# Arabidopsis thaliana DDB1A – DNA damage-binding protein 1a

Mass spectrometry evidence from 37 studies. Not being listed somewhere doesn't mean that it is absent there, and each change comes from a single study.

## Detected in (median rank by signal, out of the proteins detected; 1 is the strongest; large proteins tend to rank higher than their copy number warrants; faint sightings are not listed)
- seed [#1200 of 7800 (1 study)]
- cultured cells [#1100 of 5100 (2 studies)]
- leaf epidermis (Arabidopsis thaliana with Fusarium graminearum) [#990 of 3600 (1 study)]
- leaf epidermis [#1100 of 3700 (1 study)]
- dry seed [#1100 of 2800 (1 study)]
- root [#1700 of 5700 (6 studies, 1100 to 2000)]
- shoot [#1800 of 5200 (4 studies, 1400 to 3100)]
- leaf [#1500 of 3000 (4 studies, 1400 to 2200)]
- cell suspension culture [#2000 of 4800 (1 study)]
- seedling [#2000 of 4500 (12 studies, middle half 1700 to 2200)]
- whole plant [#2100 of 4600 (5 studies, 1100 to 3000)]
- mature pollen [#2200 of 3700 (1 study)]
- rosette [#2300 of 4000 (2 studies, 1700 to 2900)]

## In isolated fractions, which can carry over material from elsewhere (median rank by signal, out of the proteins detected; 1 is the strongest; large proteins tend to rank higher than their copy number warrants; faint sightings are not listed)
- seed, monosomes [#1100 of 6300 (1 study)]
- seed, polysomes [#1400 of 6400 (1 study)]

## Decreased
- imbibed (48 h) vs after-ripened seeds, monosomal fraction, in seeds of Arabidopsis thaliana accession Cvi-0: 1.7x (n=3)

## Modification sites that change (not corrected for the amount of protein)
- K198 ubiquitination (K-ε-GG) (Q9M0V3): dexamethasone (10 µM, 6 h, VND7 induction) vs mock, in VND7-VP16-GR line, in 10-day-old Arabidopsis thaliana seedlings: 1.5x higher (n=4)
- K819 ubiquitination (K-ε-GG) (Q9M0V3): dexamethasone (10 µM, 6 h, VND7 induction) vs mock, in VND7-VP16-GR line, in 10-day-old Arabidopsis thaliana seedlings: quantified only in VND7 mock (n=4)